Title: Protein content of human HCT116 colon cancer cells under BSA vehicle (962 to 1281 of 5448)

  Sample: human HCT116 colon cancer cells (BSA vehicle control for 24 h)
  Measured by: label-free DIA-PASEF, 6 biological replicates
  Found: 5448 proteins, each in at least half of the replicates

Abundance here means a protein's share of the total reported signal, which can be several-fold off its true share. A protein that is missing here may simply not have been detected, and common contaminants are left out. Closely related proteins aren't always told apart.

962. LONP1 (Lon protease homolog, mitochondrial) — 0.017%
963. PRKAG1 (5'-AMP-activated protein kinase subunit gamma-1) — 0.017%
964. PSMC6 (26S proteasome regulatory subunit 10B) — 0.017%
965. PTPN11 (Tyrosine-protein phosphatase non-receptor type 11) — 0.017%
966. IL18 (Interleukin-18) — 0.017%
967. MRPL43 (Large ribosomal subunit protein mL43) — 0.017%
968. TOMM22 (Mitochondrial import receptor subunit TOM22 homolog) — 0.017%
969. CLTA (Clathrin light chain A) — 0.017%
970. PLCB3 (1-phosphatidylinositol 4,5-bisphosphate phosphodiesterase beta-3) — 0.017%
971. FTSJ3 (pre-rRNA 2'-O-ribose RNA methyltransferase FTSJ3) — 0.017%
972. AFG3L2 (Mitochondrial inner membrane m-AAA protease component AFG3L2) — 0.017%
973. THRAP3 (Thyroid hormone receptor-associated protein 3) — 0.017%
974. USO1 (General vesicular transport factor p115) — 0.017%
975. TMEM201 (Transmembrane protein 201) — 0.017%
976. GFUS (GDP-L-fucose synthase) — 0.017%
977. RAD23A (UV excision repair protein RAD23 homolog A) — 0.017%
978. PRPF6 (Pre-mRNA-processing factor 6) — 0.017%
979. TXNRD1 (Thioredoxin reductase 1, cytoplasmic) — 0.017%
980. PSMB6 (Proteasome subunit beta type-6) — 0.017%
981. STT3B (Dolichyl-diphosphooligosaccharide--protein glycosyltransferase subunit STT3B) — 0.017%
982. USP7 (Ubiquitin carboxyl-terminal hydrolase 7) — 0.017%
983. CLNS1A (Methylosome subunit pICln) — 0.017%
984. MAT2B (Methionine adenosyltransferase 2 subunit beta) — 0.017%
985. RO60 (RNA-binding protein RO60) — 0.017%
986. ARPC5 (Actin-related protein 2/3 complex subunit 5) — 0.017%
987. ZNF324 (Zinc finger protein 324A) — 0.017%
988. FKBP2 (Peptidyl-prolyl cis-trans isomerase FKBP2) — 0.017%
989. CHD4 (Chromodomain-helicase-DNA-binding protein 4) — 0.017%
990. CCDC47 (PAT complex subunit CCDC47) — 0.017%
991. AIMP1 (Aminoacyl tRNA synthase complex-interacting multifunctional protein 1) — 0.017%
992. SPCS2 (Signal peptidase complex subunit 2) — 0.017%
993. PDLIM7 (PDZ and LIM domain protein 7) — 0.017%
994. NAA10 (N-alpha-acetyltransferase 10) — 0.017%
995. KIFC1 (Kinesin-like protein KIFC1) — 0.017%
996. SRSF5 (Serine/arginine-rich splicing factor 5) — 0.017%
997. LAMP2 (Lysosome-associated membrane glycoprotein 2) — 0.017%
998. MAD2L1 (Mitotic spindle assembly checkpoint protein MAD2A) — 0.017%
999. NOB1 (RNA-binding protein NOB1) — 0.017%
1000. DNM1L (Dynamin-1-like protein) — 0.017%
1001. CDV3 (Protein CDV3 homolog) — 0.016%
1002. SRRT (Serrate RNA effector molecule homolog) — 0.016%
1003. DCXR (L-xylulose reductase) — 0.016%
1004. ELOC (Elongin-C) — 0.016%
1005. DNAJC8 (DnaJ homolog subfamily C member 8) — 0.016%
1006. ACP1 (Low molecular weight phosphotyrosine protein phosphatase) — 0.016%
1007. VRK1 (Serine/threonine-protein kinase VRK1) — 0.016%
1008. NRDC (Nardilysin) — 0.016%
1009. UBE2S (Ubiquitin-conjugating enzyme E2 S) — 0.016%
1010. MRPL19 (Large ribosomal subunit protein bL19m) — 0.016%
1011. ANXA11 (Annexin A11) — 0.016%
1012. SLIRP (SRA stem-loop-interacting RNA-binding protein, mitochondrial) — 0.016%
1013. RPA3 (Replication protein A 14 kDa subunit) — 0.016%
1014. LGALS3BP (Galectin-3-binding protein) — 0.016%
1015. CISD1 (CDGSH iron-sulfur domain-containing protein 1) — 0.016%
1016. RAB14 (Ras-related protein Rab-14) — 0.016%
1017. AP2B1 (AP-2 complex subunit beta) — 0.016%
1018. SUMF2 (Inactive C-alpha-formylglycine-generating enzyme 2) — 0.016%
1019. H1-10 (Histone H1.10) — 0.016%
1020. ZNF638 (Zinc finger protein 638) — 0.016%
1021. DDX42 (ATP-dependent RNA helicase DDX42) — 0.016%
1022. RAB18 (Ras-related protein Rab-18) — 0.016%
1023. FXR2 (RNA-binding protein FXR2) — 0.016%
1024. MYBBP1A (Myb-binding protein 1A) — 0.016%
1025. TSR1 (Pre-rRNA-processing protein TSR1 homolog) — 0.016%
1026. CAPG (Macrophage-capping protein) — 0.016%
1027. CTU2 (Cytoplasmic tRNA 2-thiolation protein 2) — 0.016%
1028. NDUFS2 (NADH dehydrogenase [ubiquinone] iron-sulfur protein 2, mitochondrial) — 0.016%
1029. ROCK2 (Rho-associated protein kinase 2) — 0.016%
1030. S100A10 (Protein S100-A10) — 0.016%
1031. LMAN2 (Vesicular integral-membrane protein VIP36) — 0.016%
1032. AVL9 (Late secretory pathway protein AVL9 homolog) — 0.016%
1033. ALG2 (Alpha-1,3/1,6-mannosyltransferase ALG2) — 0.016%
1034. ELAC2 (Zinc phosphodiesterase ELAC protein 2) — 0.016%
1035. PSIP1 (PC4 and SFRS1-interacting protein) — 0.016%
1036. NDUFA13 (NADH dehydrogenase [ubiquinone] 1 alpha subcomplex subunit 13) — 0.016%
1037. PDHB (Pyruvate dehydrogenase E1 component subunit beta, mitochondrial) — 0.016%
1038. VMA21 (Vacuolar ATPase assembly integral membrane protein VMA21) — 0.016%
1039. RAB13 (Ras-related protein Rab-13) — 0.016%
1040. LEMD2 (LEM domain-containing protein 2) — 0.016%
1041. SUPT6H (Transcription elongation factor SPT6) — 0.016%
1042. MARS1 (Methionine--tRNA ligase, cytoplasmic) — 0.016%
1043. TXNDC17 (Thioredoxin domain-containing protein 17) — 0.016%
1044. TMEM205 (Transmembrane protein 205) — 0.016%
1045. RBM14 (RNA-binding protein 14) — 0.016%
1046. CTNND1 (Catenin delta-1) — 0.016%
1047. RRM1 (Ribonucleoside-diphosphate reductase large subunit) — 0.016%
1048. STAU1 (Double-stranded RNA-binding protein Staufen homolog 1) — 0.016%
1049. TWF1 (Twinfilin-1) — 0.016%
1050. TTK (Dual specificity protein kinase TTK) — 0.016%
1051. PWP2 (Periodic tryptophan protein 2 homolog) — 0.016%
1052. ALDH3A2 (Aldehyde dehydrogenase family 3 member A2) — 0.016%
1053. NELFA (Negative elongation factor A) — 0.016%
1054. LCMT1 (Leucine carboxyl methyltransferase 1) — 0.016%
1055. ZNF622 (Cytoplasmic 60S subunit biogenesis factor ZNF622) — 0.016%
1056. DNAJB1 (DnaJ homolog subfamily B member 1) — 0.015%
1057. ZFR (Zinc finger RNA-binding protein) — 0.015%
1058. DHCR24 (Delta(24)-sterol reductase) — 0.015%
1059. NDUFV2 (NADH dehydrogenase [ubiquinone] flavoprotein 2, mitochondrial) — 0.015%
1060. PDCD10 (Programmed cell death protein 10) — 0.015%
1061. SF1 (Splicing factor 1) — 0.015%
1062. DDX20 (Probable ATP-dependent RNA helicase DDX20) — 0.015%
1063. CHCHD3 (MICOS complex subunit MIC19) — 0.015%
1064. DERL1 (Derlin-1) — 0.015%
1065. CAB39 (Calcium-binding protein 39) — 0.015%
1066. PFN2 (Profilin-2) — 0.015%
1067. ACSL5 (Long-chain-fatty-acid--CoA ligase 5) — 0.015%
1068. HSD17B10 (3-hydroxyacyl-CoA dehydrogenase type-2) — 0.015%
1069. TRAPPC3 (Trafficking protein particle complex subunit 3) — 0.015%
1070. ALDH7A1 (Alpha-aminoadipic semialdehyde dehydrogenase) — 0.015%
1071. MYG1 (MYG1 exonuclease) — 0.015%
1072. CTNNBL1 (Beta-catenin-like protein 1) — 0.015%
1073. PDP1 ([Pyruvate dehydrogenase [acetyl-transferring]]-phosphatase 1, mitochondrial) — 0.015%
1074. ARF6 (ADP-ribosylation factor 6) — 0.015%
1075. HM13 (Signal peptide peptidase) — 0.015%
1076. VASP (Vasodilator-stimulated phosphoprotein) — 0.015%
1077. GAK (Cyclin-G-associated kinase) — 0.015%
1078. PRPF3 (U4/U6 small nuclear ribonucleoprotein Prp3) — 0.015%
1079. CDC73 (Parafibromin) — 0.015%
1080. NDRG3 (Protein NDRG3) — 0.015%
1081. PYGB (Glycogen phosphorylase, brain form) — 0.015%
1082. RAB35 (Ras-related protein Rab-35) — 0.015%
1083. GRPEL1 (GrpE protein homolog 1, mitochondrial) — 0.015%
1084. SNW1 (SNW domain-containing protein 1) — 0.015%
1085. LBR (Delta(14)-sterol reductase LBR) — 0.015%
1086. SRI (Sorcin) — 0.015%
1087. MOGS (Mannosyl-oligosaccharide glucosidase) — 0.015%
1088. NUP107 (Nuclear pore complex protein Nup107) — 0.015%
1089. NOC2L (Nucleolar complex protein 2 homolog) — 0.015%
1090. SMS (Spermine synthase) — 0.015%
1091. HEATR1 (HEAT repeat-containing protein 1) — 0.015%
1092. SLC35B2 (Adenosine 3'-phospho 5'-phosphosulfate transporter 1) — 0.015%
1093. SCAMP3 (Secretory carrier-associated membrane protein 3) — 0.015%
1094. TBCA (Tubulin-specific chaperone A) — 0.015%
1095. SPCS3 (Signal peptidase complex subunit 3) — 0.015%
1096. ITGA2 (Integrin alpha-2) — 0.015%
1097. RRP9 (U3 small nucleolar RNA-interacting protein 2) — 0.015%
1098. COPZ1 (Coatomer subunit zeta-1) — 0.015%
1099. SSBP1 (Single-stranded DNA-binding protein, mitochondrial) — 0.015%
1100. LTV1 (Protein LTV1 homolog) — 0.015%
1101. SLC25A11 (Mitochondrial 2-oxoglutarate/malate carrier protein) — 0.015%
1102. SPTAN1 (Spectrin alpha chain, non-erythrocytic 1) — 0.015%
1103. TRMT2A (tRNA (uracil-5-)-methyltransferase homolog A) — 0.015%
1104. GPD2 (Glycerol-3-phosphate dehydrogenase, mitochondrial) — 0.015%
1105. KPNA6 (Importin subunit alpha-7) — 0.015%
1106. TRA2B (Transformer-2 protein homolog beta) — 0.015%
1107. HDLBP (Vigilin) — 0.015%
1108. CAMK2D (Calcium/calmodulin-dependent protein kinase type II subunit delta) — 0.015%
1109. ACSL3 (Fatty acid CoA ligase Acsl3) — 0.015%
1110. SRPRB (Signal recognition particle receptor subunit beta) — 0.015%
1111. RTCB (RNA-splicing ligase RtcB homolog) — 0.015%
1112. SYNGR2 (Synaptogyrin-2) — 0.015%
1113. TSN (Translin) — 0.015%
1114. DHFR (Dihydrofolate reductase) — 0.015%
1115. MRPL48 (Large ribosomal subunit protein mL48) — 0.015%
1116. UPF1 (Regulator of nonsense transcripts 1) — 0.015%
1117. EMD (Emerin) — 0.015%
1118. LETM1 (Mitochondrial proton/calcium exchanger protein) — 0.015%
1119. RDX (Radixin) — 0.015%
1120. CNN3 (Calponin-3) — 0.015%
1121. TOMM70 (Mitochondrial import receptor subunit TOM70) — 0.015%
1122. RAP1B (Ras-related protein Rap-1b) — 0.014%
1123. NCKAP1 (Nck-associated protein 1) — 0.014%
1124. OTUB1 (Ubiquitin thioesterase OTUB1) — 0.014%
1125. ATP6V1A (V-type proton ATPase catalytic subunit A) — 0.014%
1126. GRSF1 (G-rich sequence factor 1) — 0.014%
1127. RRBP1 (Ribosome-binding protein 1) — 0.014%
1128. SERPINB6 (Serpin B6) — 0.014%
1129. MLEC (Malectin) — 0.014%
1130. MRPS34 (Small ribosomal subunit protein mS34) — 0.014%
1131. LUC7L2 (Putative RNA-binding protein Luc7-like 2) — 0.014%
1132. BOP1 (Ribosome biogenesis protein BOP1) — 0.014%
1133. SART3 (Spliceosome associated factor 3, U4/U6 recycling protein) — 0.014%
1134. UBA2 (SUMO-activating enzyme subunit 2) — 0.014%
1135. FAM3C (Protein FAM3C) — 0.014%
1136. U2SURP (U2 snRNP-associated SURP motif-containing protein) — 0.014%
1137. UBAP2L (Ubiquitin-associated protein 2-like) — 0.014%
1138. HMGN2 (Non-histone chromosomal protein HMG-17) — 0.014%
1139. CD2AP (CD2-associated protein) — 0.014%
1140. CMBL (Carboxymethylenebutenolidase homolog) — 0.014%
1141. RELA (Transcription factor p65) — 0.014%
1142. DDX56 (Probable ATP-dependent RNA helicase DDX56) — 0.014%
1143. GNA11 (Guanine nucleotide-binding protein subunit alpha-11) — 0.014%
1144. SEC61A1 (Protein transport protein Sec61 subunit alpha isoform 1) — 0.014%
1145. SRP68 (Signal recognition particle subunit SRP68) — 0.014%
1146. GDI1 (Rab GDP dissociation inhibitor alpha) — 0.014%
1147. IPO4 (Importin-4) — 0.014%
1148. QDPR (Dihydropteridine reductase) — 0.014%
1149. EDC4 (Enhancer of mRNA-decapping protein 4) — 0.014%
1150. GAPVD1 (GTPase-activating protein and VPS9 domain-containing protein 1) — 0.014%
1151. TMEM167A (Protein kish-A) — 0.014%
1152. AP3S1 (AP-3 complex subunit sigma-1) — 0.014%
1153. YKT6 (Synaptobrevin homolog YKT6) — 0.014%
1154. CUTA (Protein CutA) — 0.014%
1155. NTMT1 (N-terminal Xaa-Pro-Lys N-methyltransferase 1) — 0.014%
1156. UGDH (UDP-glucose 6-dehydrogenase) — 0.014%
1157. SERPINB5 (Serpin B5) — 0.014%
1158. XRN2 (5'-3' exoribonuclease 2) — 0.014%
1159. DNAJC9 (DnaJ homolog subfamily C member 9) — 0.014%
1160. PHF23 (PHD finger protein 23) — 0.014%
1161. PPP1R13L (RelA-associated inhibitor) — 0.014%
1162. PDHA1 (Pyruvate dehydrogenase E1 component subunit alpha, somatic form, mitochondrial) — 0.014%
1163. MYADM (Myeloid-associated differentiation marker) — 0.014%
1164. SH3GL1 (Endophilin-A2) — 0.014%
1165. UNC45A (Protein unc-45 homolog A) — 0.014%
1166. TMX1 (Thioredoxin-related transmembrane protein 1) — 0.014%
1167. POLR3A (DNA-directed RNA polymerase III subunit RPC1) — 0.014%
1168. SPTBN1 (Spectrin beta chain, non-erythrocytic 1) — 0.014%
1169. CKAP5 (Cytoskeleton-associated protein 5) — 0.014%
1170. CISD2 (CDGSH iron-sulfur domain-containing protein 2) — 0.014%
1171. VSNL1 (Visinin-like protein 1) — 0.014%
1172. RHEB (GTP-binding protein Rheb) — 0.014%
1173. MVP (Major vault protein) — 0.014%
1174. RABGGTB (Geranylgeranyl transferase type-2 subunit beta) — 0.014%
1175. DIS3 (Exosome complex exonuclease RRP44) — 0.014%
1176. SEC13 (Protein SEC13 homolog) — 0.014%
1177. USP10 (Ubiquitin carboxyl-terminal hydrolase 10) — 0.014%
1178. METAP2 (Methionine aminopeptidase 2) — 0.014%
1179. AASDHPPT (L-aminoadipate-semialdehyde dehydrogenase-phosphopantetheinyl transferase) — 0.014%
1180. NCBP1 (Nuclear cap-binding protein subunit 1) — 0.014%
1181. RPAP3 (RNA polymerase II-associated protein 3) — 0.014%
1182. TRA2A (Transformer-2 protein homolog alpha) — 0.014%
1183. HINT1 (Adenosine 5'-monophosphoramidase HINT1) — 0.014%
1184. BAIAP2 (BAR/IMD domain-containing adapter protein 2) — 0.014%
1185. UBE2O ((E3-independent) E2 ubiquitin-conjugating enzyme) — 0.014%
1186. DIABLO (Diablo IAP-binding mitochondrial protein) — 0.014%
1187. FAM162A (Protein FAM162A) — 0.014%
1188. YTHDF3 (YTH domain-containing family protein 3) — 0.014%
1189. CELF1 (CUGBP Elav-like family member 1) — 0.014%
1190. TBL3 (Transducin beta-like protein 3) — 0.014%
1191. SAE1 (SUMO-activating enzyme subunit 1) — 0.014%
1192. VTA1 (Vacuolar protein sorting-associated protein VTA1 homolog) — 0.014%
1193. EXOSC9 (Exosome complex component RRP45) — 0.014%
1194. GTF3C4 (General transcription factor 3C polypeptide 4) — 0.014%
1195. EIF4B (Eukaryotic translation initiation factor 4B) — 0.014%
1196. NSF (Vesicle-fusing ATPase) — 0.014%
1197. ZC3H15 (Zinc finger CCCH domain-containing protein 15) — 0.014%
1198. ADSL (Adenylosuccinate lyase) — 0.014%
1199. FDXR (NADPH:adrenodoxin oxidoreductase, mitochondrial) — 0.014%
1200. RAB1B (Ras-related protein Rab-1B) — 0.014%
1201. NUP133 (Nuclear pore complex protein Nup133) — 0.014%
1202. IPO11 (Importin-11) — 0.014%
1203. RB1 (Retinoblastoma-associated protein) — 0.014%
1204. CTNNB1 (Catenin beta-1) — 0.014%
1205. HACD3 (Very-long-chain (3R)-3-hydroxyacyl-CoA dehydratase 3) — 0.013%
1206. HSD17B12 (Very-long-chain 3-oxoacyl-CoA reductase) — 0.013%
1207. ANP32E (Acidic leucine-rich nuclear phosphoprotein 32 family member E) — 0.013%
1208. TOMM34 (Mitochondrial import receptor subunit TOM34) — 0.013%
1209. AIFM1 (Apoptosis-inducing factor 1, mitochondrial) — 0.013%
1210. HPCAL1 (Hippocalcin-like protein 1) — 0.013%
1211. EPB41L2 (Band 4.1-like protein 2) — 0.013%
1212. CCDC22 (Coiled-coil domain-containing protein 22) — 0.013%
1213. RAB25 (Ras-related protein Rab-25) — 0.013%
1214. RBM4 (RNA-binding protein 4) — 0.013%
1215. IDH3A (Isocitrate dehydrogenase [NAD] subunit alpha, mitochondrial) — 0.013%
1216. NLRP2 (NACHT, LRR and PYD domains-containing protein 2) — 0.013%
1217. CPT1A (Carnitine O-palmitoyltransferase 1, liver isoform) — 0.013%
1218. CAV1 (Caveolin-1) — 0.013%
1219. DCTN1 (Dynactin subunit 1) — 0.013%
1220. ZC3H14 (Zinc finger CCCH domain-containing protein 14) — 0.013%
1221. PTPN1 (Tyrosine-protein phosphatase non-receptor type 1) — 0.013%
1222. KLHDC4 (Kelch domain-containing protein 4) — 0.013%
1223. POR (NADPH--cytochrome P450 reductase) — 0.013%
1224. LYAR (Cell growth-regulating nucleolar protein) — 0.013%
1225. VAPB (Vesicle-associated membrane protein-associated protein B/C) — 0.013%
1226. EPS8L2 (Epidermal growth factor receptor kinase substrate 8-like protein 2) — 0.013%
1227. USP14 (Ubiquitin carboxyl-terminal hydrolase 14) — 0.013%
1228. DNAJA3 (DnaJ homolog subfamily A member 3, mitochondrial) — 0.013%
1229. PPP5C (Serine/threonine-protein phosphatase 5) — 0.013%
1230. HELLS (Lymphoid-specific helicase) — 0.013%
1231. ERP44 (Endoplasmic reticulum resident protein 44) — 0.013%
1232. DIAPH1 (Protein diaphanous homolog 1) — 0.013%
1233. ACADM (Medium-chain specific acyl-CoA dehydrogenase, mitochondrial) — 0.013%
1234. SCD (Stearoyl-CoA desaturase) — 0.013%
1235. TRIP13 (Pachytene checkpoint protein 2 homolog) — 0.013%
1236. SLMAP (Sarcolemmal membrane-associated protein) — 0.013%
1237. GRHPR (Glyoxylate reductase/hydroxypyruvate reductase) — 0.013%
1238. EBNA1BP2 (Probable rRNA-processing protein EBP2) — 0.013%
1239. NOC3L (Nucleolar complex protein 3 homolog) — 0.013%
1240. ADAR (Double-stranded RNA-specific adenosine deaminase) — 0.013%
1241. PSME2 (Proteasome activator complex subunit 2) — 0.013%
1242. SMU1 (WD40 repeat-containing protein SMU1) — 0.013%
1243. TFDP1 (Transcription factor Dp-1) — 0.013%
1244. COPE (Coatomer subunit epsilon) — 0.013%
1245. ESRP1 (Epithelial splicing regulatory protein 1) — 0.013%
1246. RPS21 (Small ribosomal subunit protein eS21) — 0.013%
1247. CPSF3 (Cleavage and polyadenylation specificity factor subunit 3) — 0.013%
1248. DDX1 (ATP-dependent RNA helicase DDX1) — 0.013%
1249. PGM3 (Phosphoacetylglucosamine mutase) — 0.013%
1250. SF3B6 (Splicing factor 3B subunit 6) — 0.013%
1251. NIPSNAP1 (Protein NipSnap homolog 1) — 0.013%
1252. TIAL1 (Nucleolysin TIAR) — 0.013%
1253. SEC31A (Protein transport protein Sec31A) — 0.013%
1254. WDR5 (WD repeat-containing protein 5) — 0.013%
1255. MRPS28 (Small ribosomal subunit protein bS1m) — 0.013%
1256. WDR3 (WD repeat-containing protein 3) — 0.013%
1257. OGA (Protein O-GlcNAcase) — 0.013%
1258. SLC25A17 (Peroxisomal membrane protein PMP34) — 0.013%
1259. CIAPIN1 (Anamorsin) — 0.013%
1260. PYCR2 (Pyrroline-5-carboxylate reductase 2) — 0.013%
1261. ARHGEF16 (Rho guanine nucleotide exchange factor 16) — 0.013%
1262. MRPL17 (Large ribosomal subunit protein bL17m) — 0.013%
1263. DPP3 (Dipeptidyl peptidase 3) — 0.013%
1264. MPP7 (MAGUK p55 subfamily member 7) — 0.013%
1265. RAP1GDS1 (Rap1 GTPase-GDP dissociation stimulator 1) — 0.013%
1266. ATP5PD (ATP synthase peripheral stalk subunit d, mitochondrial) — 0.013%
1267. NUDCD1 (NudC domain-containing protein 1) — 0.013%
1268. HDAC2 (Histone deacetylase 2) — 0.013%
1269. EIF3J (Eukaryotic translation initiation factor 3 subunit J) — 0.013%
1270. HNRNPUL1 (Heterogeneous nuclear ribonucleoprotein U-like protein 1) — 0.013%
1271. SUMO2 (Small ubiquitin-related modifier 2) — 0.013%
1272. POLR2E (DNA-directed RNA polymerases I, II, and III subunit RPABC1) — 0.013%
1273. CLPX (ATP-dependent clpX-like chaperone, mitochondrial) — 0.013%
1274. UGP2 (UTP--glucose-1-phosphate uridylyltransferase) — 0.013%
1275. HNRNPUL2 (Heterogeneous nuclear ribonucleoprotein U-like protein 2) — 0.013%
1276. TCEA1 (Transcription elongation factor A protein 1) — 0.013%
1277. CDC20 (Cell division cycle protein 20 homolog) — 0.013%
1278. COX5A (Cytochrome c oxidase subunit 5A, mitochondrial) — 0.013%
1279. PALLD (Palladin) — 0.013%
1280. MTA2 (Metastasis-associated protein MTA2) — 0.013%
1281. EEF1E1 (Eukaryotic translation elongation factor 1 epsilon-1) — 0.013%